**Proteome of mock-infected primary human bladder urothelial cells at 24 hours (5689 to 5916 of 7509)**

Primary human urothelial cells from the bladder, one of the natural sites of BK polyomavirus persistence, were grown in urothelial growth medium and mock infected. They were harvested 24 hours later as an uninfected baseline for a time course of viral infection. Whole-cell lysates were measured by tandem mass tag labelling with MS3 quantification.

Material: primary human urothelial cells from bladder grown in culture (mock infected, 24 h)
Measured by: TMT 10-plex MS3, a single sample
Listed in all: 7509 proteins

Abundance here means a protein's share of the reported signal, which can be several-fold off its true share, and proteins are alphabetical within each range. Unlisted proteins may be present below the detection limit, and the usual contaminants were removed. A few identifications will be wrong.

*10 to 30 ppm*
ABHD13 (Protein ABHD13) [Q7L211]
ACSS1 (Acetyl-coenzyme A synthetase 2-like, mitochondrial) [Q9NUB1]
ADAP1 (Arf-GAP with dual PH domain-containing protein 1) [O75689]
ADAT1 (tRNA-specific adenosine deaminase 1) [Q9BUB4]
AKT1S1 (Proline-rich AKT1 substrate 1) [Q96B36]
ALKBH3 (Alpha-ketoglutarate-dependent dioxygenase alkB homolog 3) [Q96Q83]
AMPD3 (AMP deaminase 3) [Q01432]
ANKRD39 (Ankyrin repeat domain-containing protein 39) [Q53RE8]
ANKRD54 (Ankyrin repeat domain-containing protein 54) [Q6NXT1]
ARHGAP31 (Rho GTPase-activating protein 31) [Q2M1Z3]
ARHGEF40 (Rho guanine nucleotide exchange factor 40) [Q8TER5]
ARID3A (AT-rich interactive domain-containing protein 3A) [Q99856]
ARID5B (AT-rich interactive domain-containing protein 5B) [Q14865]
ARSB (Arylsulfatase B) [P15848]
ATAD2B (ATPase family AAA domain-containing protein 2B) [Q9ULI0]
ATP11B (Phospholipid-transporting ATPase IF) [Q9Y2G3]
ATP6AP1 (V-type proton ATPase subunit S1) [Q15904]
ATP6AP2 (Renin receptor) [O75787]
AURKB (Aurora kinase B) [Q96GD4]
BBS2 (BBSome complex member BBS2) [Q9BXC9]
BBS7 (BBSome complex member BBS7) [Q8IWZ6]
BET1 (BET1 homolog) [O15155]
BID (BH3-interacting domain death agonist) [P55957]
BLOC1S1 (Biogenesis of lysosome-related organelles complex 1 subunit 1) [P78537]
BLOC1S6 (Biogenesis of lysosome-related organelles complex 1 subunit 6) [H3BST1]
BLTP3A (Bridge-like lipid transfer protein family member 3A) [Q6BDS2]
BOD1 (Biorientation of chromosomes in cell division protein 1) [Q96IK1]
C11orf68 (UPF0696 protein C11orf68) [Q9H3H3]
C1orf174 (UPF0688 protein C1orf174) [Q8IYL3]
C3orf38 (Uncharacterized protein C3orf38) [Q5JPI3]
CAMK1D (Calcium/calmodulin-dependent protein kinase type 1D) [Q8IU85]
CBX8 (Chromobox protein homolog 8) [Q9HC52]
CCDC115 (Coiled-coil domain-containing protein 115) [F8WCZ3]
CCM2 (Cerebral cavernous malformations 2 protein) [Q9BSQ5]
CCSER2 (Serine-rich coiled-coil domain-containing protein 2) [Q9H7U1]
CD58 (Lymphocyte function-associated antigen 3) [P19256]
CDAN1 (Codanin-1) [Q8IWY9]
CDC42BPG (Serine/threonine-protein kinase MRCK gamma) [Q6DT37]
CDK4 (Cyclin-dependent kinase 4) [P11802]
CDK5RAP1 (Mitochondrial tRNA methylthiotransferase CDK5RAP1) [Q96SZ6]
CEPT1 (Choline/ethanolaminephosphotransferase 1) [Q9Y6K0]
CHPF2 (Chondroitin sulfate glucuronyltransferase) [Q9P2E5]
CMTR2 (Cap-specific mRNA (nucleoside-2'-O-)-methyltransferase 2) [Q8IYT2]
COMMD5 (COMM domain-containing protein 5) [Q9GZQ3]
COQ8B (Atypical kinase COQ8B, mitochondrial) [Q96D53]
COX18 (Mitochondrial inner membrane protein COX18) [B7ZL88]
CREB1 (Cyclic AMP-responsive element-binding protein 1) [P16220]
CRTC3 (CREB-regulated transcription coactivator 3) [Q6UUV7]
CUL9 (Cullin-9) [Q8IWT3]
DCP2 (m7GpppN-mRNA hydrolase) [Q8IU60]
DEGS1 (Sphingolipid delta(4)-desaturase DES1) [O15121]
DIPK2A (Divergent protein kinase domain 2A) [Q8NDZ4]
DIXDC1 (Dixin) [Q155Q3]
DNAJB6 (DnaJ homolog subfamily B member 6) [O75190]
DPYSL5 (Dihydropyrimidinase-related protein 5) [Q9BPU6]
DUS1L (tRNA-dihydrouridine(16/17) synthase [NAD(P)(+)]-like) [Q6P1R4]
DUSP6 (Dual specificity protein phosphatase 6) [Q16828]
DUSP7 (Dual specificity protein phosphatase 7) [Q16829]
DYNC2I1 (Cytoplasmic dynein 2 intermediate chain 1) [Q8WVS4]
EDARADD (Ectodysplasin-A receptor-associated adapter protein) [Q8WWZ3]
EEIG1 (Early estrogen-induced gene 1 protein) [Q5T9C2]
ELOF1 (Transcription elongation factor 1 homolog) [K7EMV4]
EMC10 (ER membrane protein complex subunit 10) [M0R2A0]
EPB41L4A (Band 4.1-like protein 4A) [Q9HCS5]
EXT1 (Exostosin-1) [Q16394]
FAM120C (Constitutive coactivator of PPAR-gamma-like protein 2) [Q9NX05]
FAM83D (Protein FAM83D) [Q9H4H8]
FAR1 (Fatty acyl-CoA reductase 1) [Q8WVX9]
FBXO11 (F-box only protein 11) [Q86XK2]
FBXO28 (F-box only protein 28) [Q9NVF7]
FEM1A (Protein fem-1 homolog A) [Q9BSK4]
FHIT (Bis(5'-adenosyl)-triphosphatase) [P49789]
FLRT2 (Leucine-rich repeat transmembrane protein FLRT2) [O43155]
FRK (Tyrosine-protein kinase FRK) [P42685]
GALNT14 (Polypeptide N-acetylgalactosaminyltransferase 14) [Q96FL9]
GAS6 (Growth arrest-specific protein 6) [Q14393]
GBP2 (Guanylate-binding protein 2) [P32456]
GET4 (Golgi to ER traffic protein 4 homolog) [Q7L5D6]
GNPDA2 (Glucosamine-6-phosphate deaminase 2) [Q8TDQ7]
GPAT4 (Glycerol-3-phosphate acyltransferase 4) [Q86UL3]
GPX7 (Glutathione peroxidase 7) [Q96SL4]
GRK3 (G protein-coupled receptor kinase 3) [P35626]
GRWD1 (Glutamate-rich WD repeat-containing protein 1) [Q9BQ67]
GTF3C6 (General transcription factor 3C polypeptide 6) [Q969F1]
H1-4 (Histone H1.4) [P10412]
HABP4 (Intracellular hyaluronan-binding protein 4) [Q5JVS0]
HDAC4 (Histone deacetylase 4) [P56524]
HECA (Headcase protein homolog) [Q9UBI9]
HERC3 (Probable E3 ubiquitin-protein ligase HERC3) [Q15034]
HLCS (Biotin--protein ligase) [P50747]
HOPX (Homeodomain-only protein) [Q9BPY8]
IP6K1 (Inositol hexakisphosphate kinase 1) [Q92551]
IRAK1 (Interleukin-1 receptor-associated kinase 1) [P51617]
ISCA2 (Iron-sulfur cluster assembly 2 homolog, mitochondrial) [Q86U28]
ITGB8 (Integrin beta-8) [P26012]
KATNB1 (Katanin p80 WD40 repeat-containing subunit B1) [Q9BVA0]
KAZN (Kazrin) [Q674X7]
KDM5D (Lysine-specific demethylase 5D) [Q9BY66]
KEAP1 (Kelch-like ECH-associated protein 1) [Q14145]
KGD4 (Alpha-ketoglutarate dehydrogenase component 4) [P82909]
KIAA0930 (Uncharacterized protein KIAA0930) [Q6ICG6]
KIF18A (Kinesin-like protein KIF18A) [Q8NI77]
KIFAP3 (Kinesin-associated protein 3) [Q92845]
LDAH (Lipid droplet-associated hydrolase) [B5MDU6]
LYSMD2 (LysM and putative peptidoglycan-binding domain-containing protein 2) [Q8IV50]
MAGT1 (Dolichyl-diphosphooligosaccharide--protein glycosyltransferase subunit MAGT1) [Q9H0U3]
MANBA (Beta-mannosidase) [O00462]
MAP1A (Microtubule-associated protein 1A) [E9PGC8]
MAP3K6 (Mitogen-activated protein kinase kinase kinase 6) [O95382]
MARCKSL1 (MARCKS-related protein) [P49006]
MARVELD2 (MARVEL domain-containing protein 2) [Q8N4S9]
MDK (Midkine) [E9PLM6]
MDP1 (Magnesium-dependent phosphatase 1) [Q86V88]
MED8 (Mediator of RNA polymerase II transcription subunit 8) [Q96G25]
METTL17 (Ribosome assembly protein METTL17, mitochondrial) [Q9H7H0]
MIEF1 (Mitochondrial dynamics protein MID51) [B0QY95]
MIF4GD (MIF4G domain-containing protein) [A9UHW6]
MLLT3 (Protein AF-9) [P42568]
MMS22L (Protein MMS22-like) [Q6ZRQ5]
MOCS2 (Molybdopterin synthase catalytic subunit) [O96007]
MOSPD1 (Motile sperm domain-containing protein 1) [Q9UJG1]
MRFAP1 (MORF4 family-associated protein 1) [Q9Y605]
MRPL54 (Large ribosomal subunit protein mL54) [Q6P161]
MTFR1L (Mitochondrial fission regulator 1-like) [Q9H019]
MTMR4 (Phosphatidylinositol-3,5-bisphosphate 3-phosphatase MTMR4) [Q9NYA4]
MYSM1 (Deubiquitinase MYSM1) [Q5VVJ2]
NAGPA (N-acetylglucosamine-1-phosphodiester alpha-N-acetylglucosaminidase) [Q9UK23]
NCCRP1 (F-box only protein 50) [Q6ZVX7]
NDUFA8 (NADH dehydrogenase [ubiquinone] 1 alpha subcomplex subunit 8) [P51970]
NDUFAF5 (Arginine-hydroxylase NDUFAF5, mitochondrial) [Q5TEU4]
NELFCD (Negative elongation factor complex member C/D) [H0UI80]
NET1 (Neuroepithelial cell-transforming gene 1 protein) [Q7Z628]
NFIC (Nuclear factor 1 C-type) [P08651]
NHEJ1 (Non-homologous end-joining factor 1) [Q9H9Q4]
NME1 (Nucleoside diphosphate kinase A) [P15531]
NQO2 (Ribosyldihydronicotinamide dehydrogenase [quinone]) [P16083]
PAAF1 (Proteasomal ATPase-associated factor 1) [F5H0C4]
PAIP2 (Polyadenylate-binding protein-interacting protein 2) [Q9BPZ3]
PARD6B (Partitioning defective 6 homolog beta) [Q9BYG5]
PBLD (Phenazine biosynthesis-like domain-containing protein) [P30039]
PDXP (Chronophin) [Q96GD0]
PEX13 (Peroxisomal membrane protein PEX13) [Q92968]
PHC3 (Polyhomeotic-like protein 3) [Q8NDX5]
PHF10 (PHD finger protein 10) [Q8WUB8]
PIK3CB (Phosphatidylinositol 4,5-bisphosphate 3-kinase catalytic subunit beta isoform) [P42338]
PLA2G6 (85/88 kDa calcium-independent phospholipase A2) [O60733]
PLP2 (Proteolipid protein 2) [Q04941]
POLRMT (DNA-directed RNA polymerase, mitochondrial) [O00411]
POMGNT1 (Protein O-linked-mannose beta-1,2-N-acetylglucosaminyltransferase 1) [Q8WZA1]
POP4 (Ribonuclease P protein subunit p29) [O95707]
PPP2R2D (Serine/threonine-protein phosphatase 2A 55 kDa regulatory subunit B delta isoform) [Q66LE6]
PRMT7 (Protein arginine N-methyltransferase 7) [Q9NVM4]
PTTG1 (Securin) [O95997]
PXDN (Peroxidasin homolog) [Q92626]
R3HDM2 (R3H domain-containing protein 2) [B5MCG9]
RAB24 (Ras-related protein Rab-24) [Q969Q5]
RAB3B (Ras-related protein Rab-3B) [P20337]
RAD51AP1 (RAD51-associated protein 1) [Q96B01]
RAD9A (Cell cycle checkpoint control protein RAD9A) [Q99638]
RANBP10 (Ran-binding protein 10) [R4GMX8]
RAPGEF3 (Rap guanine nucleotide exchange factor 3) [O95398]
RND3 (Rho-related GTP-binding protein RhoE) [P61587]
ROGDI (Protein rogdi homolog) [Q9GZN7]
RPL37 (Large ribosomal subunit protein eL37) [P61927]
RPS6KB1 (Ribosomal protein S6 kinase beta-1) [P23443]
RPUSD3 (Mitochondrial mRNA pseudouridine synthase RPUSD3) [Q6P087]
RSPRY1 (RING finger and SPRY domain-containing protein 1) [Q96DX4]
SAMD9L (Sterile alpha motif domain-containing protein 9-like) [Q8IVG5]
SDCBP2 (Syntenin-2) [Q9H190]
SEPHS2 (Selenide, water dikinase 2) [Q99611]
SEPTIN3 (Neuronal-specific septin-3) [Q9UH03]
SERPINB7 (Serpin B7) [O75635]
SETD7 (Histone-lysine N-methyltransferase SETD7) [Q8WTS6]
SGK3 (Serine/threonine-protein kinase Sgk3) [Q96BR1]
SKP2 (S-phase kinase-associated protein 2) [Q13309]
SLC17A5 (Sialin) [Q9NRA2]
SLC25A10 (Mitochondrial dicarboxylate carrier) [Q9UBX3]
SLC33A1 (Acetyl-coenzyme A transporter 1) [O00400]
SLC35G2 (Solute carrier family 35 member G2) [Q8TBE7]
SMAP1 (Stromal membrane-associated protein 1) [Q8IYB5]
SMYD4 (Protein-lysine N-methyltransferase SMYD4) [Q8IYR2]
SOCS6 (Suppressor of cytokine signaling 6) [O14544]
SP110 (Sp110 nuclear body protein) [Q9HB58]
SP140L (Nuclear body protein SP140-like protein) [Q9H930]
STEAP3 (Metalloreductase STEAP3) [Q658P3]
STK35 (Serine/threonine-protein kinase 35) [Q8TDR2]
STN1 (CST complex subunit STN1) [Q9H668]
SUV39H2 (Histone-lysine N-methyltransferase SUV39H2) [Q9H5I1]
SYN1 (Synapsin-1) [P17600]
TAGLN3 (Transgelin-3) [Q9UI15]
TC2N (Tandem C2 domains nuclear protein) [Q8N9U0]
TCAF2 (TRPM8 channel-associated factor 2) [A6NFQ2]
TCEAL4 (Transcription elongation factor A protein-like 4) [Q96EI5]
TDP2 (Tyrosyl-DNA phosphodiesterase 2) [O95551]
TGIF1 (Homeobox protein TGIF1) [Q15583]
TMED3 (Transmembrane emp24 domain-containing protein 3) [Q9Y3Q3]
TNFAIP1 (BTB/POZ domain-containing adapter for CUL3-mediated RhoA degradation protein 2) [Q13829]
TNFAIP3 (Tumor necrosis factor alpha-induced protein 3) [P21580]
TNFRSF1A (Tumor necrosis factor receptor superfamily member 1A) [P19438]
TNFRSF21 (Tumor necrosis factor receptor superfamily member 21) [O75509]
TOP3A (DNA topoisomerase 3-alpha) [Q13472]
TOR4A (Torsin-4A) [Q9NXH8]
TRAF3IP2 (E3 ubiquitin ligase TRAF3IP2) [O43734]
TRAF7 (E3 ubiquitin-protein ligase TRAF7) [Q6Q0C0]
TRMT61B (tRNA (adenine(58)-N(1))-methyltransferase, mitochondrial) [Q9BVS5]
TSPAN14 (Tetraspanin-14) [Q8NG11]
TTC33 (Tetratricopeptide repeat protein 33) [Q6PID6]
TTI1 (TELO2-interacting protein 1 homolog) [O43156]
TXNDC11 (Thioredoxin domain-containing protein 11) [Q6PKC3]
UBE2L6 (Ubiquitin/ISG15-conjugating enzyme E2 L6) [O14933]
UBQLN4 (Ubiquilin-4) [Q9NRR5]
UPK1B (Uroplakin-1b) [O75841]
UQCC1 (Ubiquinol-cytochrome c reductase complex assembly factor 1) [Q9NVA1]
USP1 (Ubiquitin carboxyl-terminal hydrolase 1) [O94782]
USP22 (Ubiquitin carboxyl-terminal hydrolase 22) [Q9UPT9]
USP31 (Ubiquitin carboxyl-terminal hydrolase 31) [Q70CQ4]
UVSSA (UV-stimulated scaffold protein A) [Q2YD98]
VPS26C (Vacuolar protein sorting-associated protein 26C) [O14972]
WDSUB1 (WD repeat, SAM and U-box domain-containing protein 1) [Q8N9V3]
WWTR1 (WW domain-containing transcription regulator protein 1) [Q9GZV5]
YEATS4 (YEATS domain-containing protein 4) [O95619]
ZCCHC2 (Zinc finger CCHC domain-containing protein 2) [Q9C0B9]
ZFAND6 (AN1-type zinc finger protein 6) [Q6FIF0]
ZMIZ1 (Zinc finger MIZ domain-containing protein 1) [Q9ULJ6]
ZNF217 (Zinc finger protein 217) [O75362]
ZNF316 (Zinc finger protein 316) [A6NFI3]
ZNF384 (Zinc finger protein 384) [Q8TF68]
ZNF654 (Zinc finger protein 654) [Q8IZM8]